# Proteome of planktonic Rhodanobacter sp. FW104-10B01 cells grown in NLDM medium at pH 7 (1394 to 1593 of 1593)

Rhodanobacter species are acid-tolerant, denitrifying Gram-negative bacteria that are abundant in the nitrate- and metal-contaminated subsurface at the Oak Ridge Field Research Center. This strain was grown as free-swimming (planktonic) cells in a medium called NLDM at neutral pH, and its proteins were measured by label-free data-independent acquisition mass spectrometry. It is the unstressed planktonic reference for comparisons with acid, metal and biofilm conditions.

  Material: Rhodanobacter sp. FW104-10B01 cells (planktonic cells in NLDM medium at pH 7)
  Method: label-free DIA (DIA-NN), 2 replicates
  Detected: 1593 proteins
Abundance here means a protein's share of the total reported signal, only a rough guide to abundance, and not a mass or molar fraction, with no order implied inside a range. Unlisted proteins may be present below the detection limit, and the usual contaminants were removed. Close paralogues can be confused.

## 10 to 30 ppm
  adrA_1 putative diguanylate cyclase AdrA
  anr_2 Transcriptional activator protein Anr
  basS Sensor protein BasS
  bepF_2 Efflux pump periplasmic linker BepF
  bioH Pimeloyl-[acyl-carrier protein] methyl ester esterase
  bphA1 Biphenyl 2,3-dioxygenase subunit alpha
  cca Multifunctional CCA protein
  clcA H(+)/Cl(-) exchange transporter ClcA
  cph2_2 Phytochrome-like protein cph2
  dapB_1 4-hydroxy-tetrahydrodipicolinate reductase
  dapE_3 Succinyl-diaminopimelate desuccinylase
  dnaB Replicative DNA helicase
  dsbE Thiol:disulfide interchange protein DsbE
  ecsA ABC-type transporter ATP-binding protein EcsA
  estA Esterase EstA
  fabG_1 3-oxoacyl-[acyl-carrier-protein] reductase FabG
  FHOMJJCM_00419 hypothetical protein
  FHOMJJCM_00456 hypothetical protein
  FHOMJJCM_00592 hypothetical protein
  FHOMJJCM_00829 hypothetical protein
  FHOMJJCM_00831 hypothetical protein
  FHOMJJCM_00839 hypothetical protein
  FHOMJJCM_00877 hypothetical protein
  FHOMJJCM_01079 hypothetical protein
  FHOMJJCM_01331 hypothetical protein
  FHOMJJCM_01535 hypothetical protein
  FHOMJJCM_01613 hypothetical protein
  FHOMJJCM_01618 hypothetical protein
  FHOMJJCM_01871 hypothetical protein
  FHOMJJCM_01884 hypothetical protein
  FHOMJJCM_02004 hypothetical protein
  FHOMJJCM_02047 hypothetical protein
  FHOMJJCM_02394 hypothetical protein
  FHOMJJCM_02396 hypothetical protein
  FHOMJJCM_02478 hypothetical protein
  FHOMJJCM_02572 hypothetical protein
  FHOMJJCM_02632 putative Fe(2+)-trafficking protein
  FHOMJJCM_02948 hypothetical protein
  FHOMJJCM_02960 5-formyltetrahydrofolate cyclo-ligase
  FHOMJJCM_02979 hypothetical protein
  FHOMJJCM_03308 hypothetical protein
  FHOMJJCM_03347 hypothetical protein
  FHOMJJCM_03550 hypothetical protein
  ftsX Cell division protein FtsX
  glpK Glycerol kinase
  gpx1 Hydroperoxy fatty acid reductase gpx1
  kup Low affinity potassium transport system protein kup
  ldcA Murein tetrapeptide carboxypeptidase
  liuE 3-hydroxy-3-isohexenylglutaryl-CoA/hydroxy-methyl glutaryl-CoA lyase
  lpxH_1 UDP-2,3-diacylglucosamine hydrolase
  mprA_1 Response regulator MprA
  msbA_2 Lipid A export ATP-binding/permease protein MsbA
  msbA_4 Lipid A export ATP-binding/permease protein MsbA
  narI Respiratory nitrate reductase 1 gamma chain
  pglF UDP-N-acetyl-alpha-D-glucosamine C6 dehydratase
  phoQ Sensor protein PhoQ
  phoR Phosphate regulon sensor protein PhoR
  pimB GDP-mannose-dependent alpha-(1-6)-phosphatidylinositol monomannoside mannosyltransferase
  ppk_1 Polyphosphate kinase
  prfA Peptide chain release factor RF1
  prmC Release factor glutamine methyltransferase
  rlmJ Ribosomal RNA large subunit methyltransferase J
  thrB_2 Homoserine kinase
  truA tRNA pseudouridine synthase A
  wbpI UDP-2,3-diacetamido-2,3-dideoxy-D-glucuronate 2-epimerase
  yfcG_1 Disulfide-bond oxidoreductase YfcG
  yhdG_2 putative amino acid permease YhdG
  zur Zinc uptake regulation protein

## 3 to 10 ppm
  apaH Bis(5'-nucleosyl)-tetraphosphatase, symmetrical
  apbC Iron-sulfur cluster carrier protein
  arcB Aerobic respiration control sensor protein ArcB
  bcp_1 Putative peroxiredoxin
  cfa_2 Cyclopropane-fatty-acyl-phospholipid synthase
  chlM Magnesium-protoporphyrin O-methyltransferase
  cvpA Colicin V production protein
  cydA Cytochrome bd-I ubiquinol oxidase subunit 1
  dapb3_2 Dipeptidyl aminopeptidase BIII
  degP Periplasmic serine endoprotease DegP
  dut Deoxyuridine 5'-triphosphate nucleotidohydrolase
  era_1
  exaE Transcriptional activator protein ExaE
  FHOMJJCM_00023 putative NTE family protein
  FHOMJJCM_00044 hypothetical protein
  FHOMJJCM_00094 hypothetical protein
  FHOMJJCM_00245 hypothetical protein
  FHOMJJCM_00250 hypothetical protein
  FHOMJJCM_00275 hypothetical protein
  FHOMJJCM_00300 hypothetical protein
  FHOMJJCM_00346 hypothetical protein
  FHOMJJCM_00386 hypothetical protein
  FHOMJJCM_00402 hypothetical protein
  FHOMJJCM_00518 hypothetical protein
  FHOMJJCM_00542 hypothetical protein
  FHOMJJCM_00544 hypothetical protein
  FHOMJJCM_00558 hypothetical protein
  FHOMJJCM_00685 hypothetical protein
  FHOMJJCM_00752 PKHD-type hydroxylase
  FHOMJJCM_00786 hypothetical protein
  FHOMJJCM_00824 hypothetical protein
  FHOMJJCM_00838 hypothetical protein
  FHOMJJCM_00840 hypothetical protein
  FHOMJJCM_01012 hypothetical protein
  FHOMJJCM_01111 hypothetical protein
  FHOMJJCM_01172 hypothetical protein
  FHOMJJCM_01231 putative N-acetyltransferase
  FHOMJJCM_01325 hypothetical protein
  FHOMJJCM_01530 hypothetical protein
  FHOMJJCM_01640 hypothetical protein
  FHOMJJCM_01898 S-methyl-5'-thioinosine phosphorylase
  FHOMJJCM_02021 hypothetical protein
  FHOMJJCM_02132 hypothetical protein
  FHOMJJCM_02143 hypothetical protein
  FHOMJJCM_02144 hypothetical protein
  FHOMJJCM_02159 hypothetical protein
  FHOMJJCM_02194 hypothetical protein
  FHOMJJCM_02251 hypothetical protein
  FHOMJJCM_02554 hypothetical protein
  FHOMJJCM_02618 hypothetical protein
  FHOMJJCM_02630 hypothetical protein
  FHOMJJCM_02920 hypothetical protein
  FHOMJJCM_02970 hypothetical protein
  FHOMJJCM_02993 hypothetical protein
  FHOMJJCM_03044 hypothetical protein
  FHOMJJCM_03097 hypothetical protein
  FHOMJJCM_03337 hypothetical protein
  FHOMJJCM_03348 hypothetical protein
  FHOMJJCM_03504 hypothetical protein
  FHOMJJCM_03557 hypothetical protein
  FHOMJJCM_03578 hypothetical protein
  flgG Flagellar basal-body rod protein FlgG
  flhA Flagellar biosynthesis protein FlhA
  gabD_1 Succinate-semialdehyde dehydrogenase
  hda DnaA regulatory inactivator Hda
  ilvB Acetolactate synthase large subunit
  lgt Prolipoprotein diacylglyceryl transferase
  limB Limonene 1,2-monooxygenase
  lpxK Tetraacyldisaccharide 4'-kinase
  lpxL_1 Lipid A biosynthesis lauroyltransferase
  lpxL_2 Lipid A biosynthesis lauroyltransferase
  macA_1 Macrolide export protein MacA
  macB_12 Macrolide export ATP-binding/permease protein MacB
  menH 2-succinyl-6-hydroxy-2,4-cyclohexadiene-1-carboxy late synthase
  merA_1 Mercuric reductase
  metN Methionine import ATP-binding protein MetN
  mlaE putative phospholipid ABC transporter permease protein MlaE
  mnmE tRNA modification GTPase MnmE
  msrA Peptide methionine sulfoxide reductase MsrA
  nadC Nicotinate-nucleotide pyrophosphorylase [carboxylating]
  NADK NAD kinase
  nicA Nicotinate dehydrogenase subunit A
  nreC Oxygen regulatory protein NreC
  osmC Peroxiredoxin OsmC
  oxyR_2 Hydrogen peroxide-inducible genes activator
  pckG Phosphoenolpyruvate carboxykinase
  pepP Xaa-Pro aminopeptidase
  pleC Non-motile and phage-resistance protein
  pnuC Nicotinamide riboside transporter PnuC
  prpB_2 2-methylisocitrate lyase
  pssA CDP-diacylglycerol--serine O-phosphatidyltransferase
  pstA Phosphate transport system permease protein PstA
  pyrG_1 CTP synthase
  rbn Ribonuclease BN
  rpe Ribulose-phosphate 3-epimerase
  rsmD Ribosomal RNA small subunit methyltransferase D
  rsmI Ribosomal RNA small subunit methyltransferase I
  srkA Stress response kinase A
  trmJ tRNA (cytidine/uridine-2'-O-)-methyltransferase TrmJ
  tsaD tRNA N6-adenosine threonylcarbamoyltransferase
  uhpB Signal transduction histidine-protein kinase/phosphatase UhpB
  uvrC UvrABC system protein C
  xpkA Xylulose-5-phosphate phosphoketolase
  xylE D-xylose-proton symporter
  yajR_1 Inner membrane transport protein YajR
  ycdF_2 Glucose 1-dehydrogenase 2
  yceJ Cytochrome b561
  yqgF Putative pre-16S rRNA nuclease

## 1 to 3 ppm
  bepA_9 Beta-barrel assembly-enhancing protease
  cmk Cytidylate kinase
  FHOMJJCM_00039 hypothetical protein
  FHOMJJCM_00252 hypothetical protein
  FHOMJJCM_00869 hypothetical protein
  FHOMJJCM_01260 putative signaling protein
  FHOMJJCM_01707 hypothetical protein
  FHOMJJCM_01901 Inorganic triphosphatase
  FHOMJJCM_02191 hypothetical protein
  FHOMJJCM_02220 2-methylcitrate dehydratase
  FHOMJJCM_02247 hypothetical protein
  FHOMJJCM_02445 hypothetical protein
  FHOMJJCM_03059 hypothetical protein
  FHOMJJCM_03080 hypothetical protein
  FHOMJJCM_03123 hypothetical protein
  FHOMJJCM_03274 hypothetical protein
  gloB_2 Hydroxyacylglutathione hydrolase
  hdaH Histone deacetylase-like amidohydrolase
  hsdR_2 Type I restriction enzyme EcoR124II R protein
  hsdR_3 Type-1 restriction enzyme R protein
  puuB Gamma-glutamylputrescine oxidoreductase
  torS_2 Sensor protein TorS
  yhdG_1 putative amino acid permease YhdG

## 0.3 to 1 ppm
  FHOMJJCM_02042 hypothetical protein